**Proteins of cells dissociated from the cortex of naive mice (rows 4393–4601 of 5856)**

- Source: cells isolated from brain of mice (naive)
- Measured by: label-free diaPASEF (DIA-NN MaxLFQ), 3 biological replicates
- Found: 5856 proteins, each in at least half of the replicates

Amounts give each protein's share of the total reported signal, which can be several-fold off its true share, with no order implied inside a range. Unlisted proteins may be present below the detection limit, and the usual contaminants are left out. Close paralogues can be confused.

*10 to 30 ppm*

| gene | description |
| --- | --- |
| 4930512M02Rik | RIKEN cDNA 4930512M02 gene |
| Abcd4 | Lysosomal cobalamin transporter ABCD4 |
| Abcf1 | ATP-binding cassette sub-family F member 1 |
| Ablim3 | Actin-binding LIM protein 3 |
| Abraxas2 | BRISC complex subunit Abraxas 2 |
| Acad10 | Acyl-CoA dehydrogenase family member 10 |
| Acad12 | Acyl-Coenzyme A dehydrogenase family, member 12 |
| Acox3 | Peroxisomal acyl-coenzyme A oxidase 3 |
| Adam17 | Disintegrin and metalloproteinase domain-containing protein 17 |
| Adgrg1 | Adhesion G-protein coupled receptor G1 |
| Adi1 | Acireductone dioxygenase |
| Aida | Axin interactor, dorsalization-associated protein |
| Aimp2 | Aminoacyl tRNA synthase complex-interacting multifunctional protein 2 |
| Amfr | E3 ubiquitin-protein ligase AMFR |
| Anapc2 | Anaphase-promoting complex subunit 2 |
| Ankle2 | Ankyrin repeat and LEM domain-containing protein 2 |
| Ankrd17 | Ankyrin repeat domain-containing protein 17 |
| Ankrd34a | Ankyrin repeat domain 34A |
| Apod | Apolipoprotein D |
| Apool | MICOS complex subunit Mic27 |
| Arfip1 | Arfaptin-1 |
| Arglu1 | Arginine and glutamate-rich protein 1 |
| Arhgap5 | Rho GTPase-activating protein 5 |
| Arhgef18 | Rho guanine nucleotide exchange factor 18 |
| Arl6 | ADP-ribosylation factor-like protein 6 |
| Atrn | Attractin |
| Atxn2 | Ataxin-2 |
| Bckdk | Branched-chain alpha-ketoacid dehydrogenase kinase |
| Bcl11a | BCL11 transcription factor A |
| Becn1 | Beclin-1 |
| Bltp3b | Bridge-like lipid transfer protein family member 3B |
| Bud31 | Protein BUD31 homolog |
| C6 | Complement component C6 |
| C9orf72 | Guanine nucleotide exchange factor C9orf72 homolog |
| Ca7 | Carbonic anhydrase 7 |
| Cacna1c | Voltage-dependent L-type calcium channel subunit alpha-1C |
| Camsap1 | Calmodulin-regulated spectrin-associated protein 1 |
| Ccdc51 | Mitochondrial potassium channel |
| Cd44 | CD44 antigen |
| Cd82 | CD82 antigen |
| Cdc26 | Anaphase-promoting complex subunit CDC26 |
| Cisd3 | CDGSH iron-sulfur domain-containing protein 3, mitochondrial |
| Clcc1 | Chloride channel CLIC-like protein 1 |
| Clip3 | CAP-Gly domain-containing linker protein 3 |
| Clmn | Calmin |
| Cntnap4 | Contactin-associated protein-like 4 |
| Commd5 | COMM domain-containing protein 5 |
| Coq8b | Atypical kinase COQ8B, mitochondrial |
| Cpn1 | Carboxypeptidase N catalytic chain |
| Cpq | Carboxypeptidase Q |
| Csmd2 | CUB and Sushi multiple domains 2 |
| Cul9 | Cullin-9 |
| Cybc1 | Cytochrome b-245 chaperone 1 |
| Cyp2d22 | Cytochrome P450 |
| D17h6s53e | Uncharacterized protein C6orf47 homolog |
| Dcaf8 | DDB1- and CUL4-associated factor 8 |
| Ddx50 | ATP-dependent RNA helicase DDX50 |
| Dek | Protein DEK |
| Dhcr7 | 7-dehydrocholesterol reductase |
| Dusp14 | Dual specificity protein phosphatase 14 |
| Eefsec | Selenocysteine-specific elongation factor |
| Efnb1 | Ephrin-B1 |
| Eif2b2 | Translation initiation factor eIF2B subunit beta |
| Epha7 | Ephrin type-A receptor 7 |
| Ephb3 | Ephrin type-B receptor 3 |
| Eps8l2 | Epidermal growth factor receptor kinase substrate 8-like protein 2 |
| Ermn | Ermin |
| Fbxo6 | F-box only protein 6 |
| Fermt3 | Fermitin family homolog 3 |
| Fhl2 | Four and a half LIM domains protein 2 |
| Gabra2 | Gamma-aminobutyric acid receptor subunit alpha-2 |
| Gadd45gip1 | Large ribosomal subunit protein mL64 |
| Gdpgp1 | GDP-D-glucose phosphorylase 1 |
| Get1 | Guided entry of tail-anchored proteins factor 1 |
| Gigyf2 | GRB10-interacting GYF protein 2 |
| Gmpr | GMP reductase 1 |
| Golga2 | Golgin subfamily A member 2 |
| Gprc5b | G-protein coupled receptor family C group 5 member B |
| Grip2 | Glutamate receptor-interacting protein 2 |
| Grn | Progranulin |
| Heatr5b | HEAT repeat-containing protein 5B |
| Hectd3 | E3 ubiquitin-protein ligase HECTD3 |
| Hsd11b1 | 11-beta-hydroxysteroid dehydrogenase 1 |
| Iah1 | Isoamyl acetate-hydrolyzing esterase 1 homolog |
| Igfbp2 | Insulin-like growth factor-binding protein 2 |
| Ikbkb | Inhibitor of nuclear factor kappa-B kinase subunit beta |
| Islr2 | Immunoglobulin superfamily containing leucine-rich repeat protein 2 |
| Itgb3 | Integrin beta-3 |
| Jagn1 | Protein jagunal homolog 1 |
| Jakmip3 | Janus kinase and microtubule-interacting protein 3 |
| Kiaa0319l | Dyslexia-associated protein KIAA0319-like protein |
| Kifap3 | Kinesin-associated protein 3 |
| Ldah | Lipid droplet-associated hydrolase |
| Limch1 | LIM and calponin homology domains-containing protein 1 |
| Lrrc8b | Volume-regulated anion channel subunit LRRC8B |
| Lsm12 | Protein LSM12 |
| Ltb4r | Leukotriene B4 receptor 1 |
| Lzts1 | Leucine zipper putative tumor suppressor 1 |
| Maea | E3 ubiquitin-protein transferase MAEA |
| Magi3 | Membrane-associated guanylate kinase, WW and PDZ domain-containing protein 3 |
| Man2b1 | Lysosomal alpha-mannosidase |
| Mapk14 | Mitogen-activated protein kinase 14 |
| Mbnl2/Mbnl1 | Muscleblind-like protein 2 |
| Mettl9 | Protein-L-histidine N-pros-methyltransferase |
| Mios | GATOR2 complex protein MIOS |
| Mrpl11 | Large ribosomal subunit protein uL11m |
| Mrpl19 | Large ribosomal subunit protein bL19m |
| Mrpl21 | Large ribosomal subunit protein bL21m |
| Mrpl22 | Large ribosomal subunit protein uL22m |
| Mrpl44 | Large ribosomal subunit protein mL44 |
| Mrps2 | Small ribosomal subunit protein uS2m |
| Mrps30 | Large ribosomal subunit protein mL65 |
| Mrps33 | Small ribosomal subunit protein mS33 |
| Mta2 | Metastasis-associated protein MTA2 |
| Mtco1 | Cytochrome c oxidase subunit 1 |
| Mybbp1a | Myb-binding protein 1A |
| Myo1d | Unconventional myosin-Id |
| Nbas | Neuroblastoma-amplified sequence |
| Ncbp2 | Nuclear cap-binding protein subunit 2 |
| Nectin3 | Nectin-3 |
| Nhsl2 | NHS-like protein 2 |
| Nlgn4l | Neuroligin 4-like |
| Nlrp12 | NACHT, LRR and PYD domains-containing protein 12 |
| Nop58 | Nucleolar protein 58 |
| Npy | Pro-neuropeptide Y |
| Nrm | Nurim |
| Ntmt1 | N-terminal Xaa-Pro-Lys N-methyltransferase 1 |
| Ogfrl1 | Opioid growth factor receptor-like protein 1 |
| Orai2 | Protein orai-2 |
| Osbpl9 | Oxysterol-binding protein-related protein 9 |
| Pag1 | Phosphoprotein associated with glycosphingolipid-enriched microdomains 1 |
| Pank4 | 4'-phosphopantetheine phosphatase |
| Pars2 | Probable proline--tRNA ligase, mitochondrial |
| Pdzrn3 | E3 ubiquitin-protein ligase PDZRN3 |
| Phf3 | PHD finger protein 3 |
| Pigk | GPI-anchor transamidase |
| Pikfyve | 1-phosphatidylinositol 3-phosphate 5-kinase |
| Pkn1 | Serine/threonine-protein kinase N1 |
| Pla2g6 | 85/88 kDa calcium-independent phospholipase A2 |
| Plekha1 | Pleckstrin homology domain-containing family A member 1 |
| Plekha6 | Pleckstrin homology domain-containing family A member 6 |
| Plpp6 | Polyisoprenoid diphosphate/phosphate phosphohydrolase PLPP6 |
| Plrg1 | Pleiotropic regulator 1 |
| Plxdc2 | Plexin domain-containing protein 2 |
| Polr2a | DNA-directed RNA polymerase II subunit RPB1 |
| Ppp2r2c | Serine/threonine-protein phosphatase 2A 55 kDa regulatory subunit B gamma isoform |
| Ppp4c | Serine/threonine-protein phosphatase 4 catalytic subunit |
| Prkg2 | cGMP-dependent protein kinase 2 |
| Prom1 | Prominin-1 |
| Ptbp2 | Polypyrimidine tract-binding protein 2 |
| Ptk7 | Inactive tyrosine-protein kinase 7 |
| Rabggtb | Geranylgeranyl transferase type-2 subunit beta |
| Rasgef1a | RasGEF domain family, member 1A |
| Rbck1 | RanBP-type and C3HC4-type zinc finger-containing protein 1 |
| Rilpl1 | RILP-like protein 1 |
| Rnf31 | E3 ubiquitin-protein ligase RNF31 |
| Rps6kb1 | Ribosomal protein S6 kinase beta-1 |
| Rundc3b | RUN domain-containing protein 3B |
| S100a16 | Protein S100-A16 |
| Sars2 | Serine--tRNA ligase, mitochondrial |
| Scamp2 | Secretory carrier-associated membrane protein 2 |
| Scfd2 | Sec1 family domain-containing protein 2 |
| Sdc4 | Syndecan-4 |
| Sdf2 | Stromal cell-derived factor 2 |
| Sec14l4 | SEC14-like protein 4 |
| Selenof | Selenoprotein F |
| Sh2b1 | SH2B adapter protein 1 |
| Skic2 | Superkiller complex protein 2 |
| Slc12a6 | Solute carrier family 12 member 6 |
| Slc13a5 | Na(+)/citrate cotransporter |
| Slc16a3 | Monocarboxylate transporter 4 |
| Slc20a1 | Sodium-dependent phosphate transporter 1 |
| Slc25a24 | Mitochondrial adenyl nucleotide antiporter SLC25A24 |
| Slc25a44 | Solute carrier family 25 member 44 |
| Slc29a1 | Equilibrative nucleoside transporter 1 |
| Slc4a3 | Anion exchange protein 3 |
| Slc6a15 | Sodium-dependent neutral amino acid transporter B(0)AT2 |
| Smg1 | Serine/threonine-protein kinase SMG1 |
| Smtn | Smoothelin |
| Snx16 | Sorting nexin-16 |
| Snx17 | Sorting nexin-17 |
| Snx7 | Sorting nexin-7 |
| Sos1 | Son of sevenless homolog 1 |
| Spata2 | Spermatogenesis-associated protein 2 |
| Sppl2b | Signal peptide peptidase-like 2B |
| Sqor | Sulfide:quinone oxidoreductase, mitochondrial |
| Strada | STE20-related kinase adapter protein alpha |
| Sts | Steryl-sulfatase |
| Stx5 | Syntaxin-5 |
| Tab1 | TGF-beta-activated kinase 1 and MAP3K7-binding protein 1 |
| Tbc1d5 | TBC1 domain family member 5 |
| Tk2 | Thymidine kinase 2, mitochondrial |
| Tmcc1 | Transmembrane and coiled-coil domains protein 1 |
| Tmem132e | Transmembrane protein 132E |
| Tmem38a | Trimeric intracellular cation channel type A |
| Tpmt | Thiopurine S-methyltransferase |
| Tra2a | Transformer-2 protein homolog alpha |
| Trrap | Transformation/transcription domain-associated protein |
| Tsc22d4 | TSC22 domain family protein 4 |
| Tspan9 | Tetraspanin-9 |
| Ube4b | Ubiquitin conjugation factor E4 B |
| Ubr1 | E3 ubiquitin-protein ligase UBR1 |
| Vamp4 | Vesicle-associated membrane protein 4 |
| Vezt | Vezatin |
| Vwa1 | von Willebrand factor A domain-containing protein 1 |
| Wrn | Bifunctional 3'-5' exonuclease/ATP-dependent helicase WRN |
| Wwp1 | NEDD4-like E3 ubiquitin-protein ligase WWP1 |
| Ylpm1 | YLP motif-containing protein 1 |
| Zc3h15 | Zinc finger CCCH domain-containing protein 15 |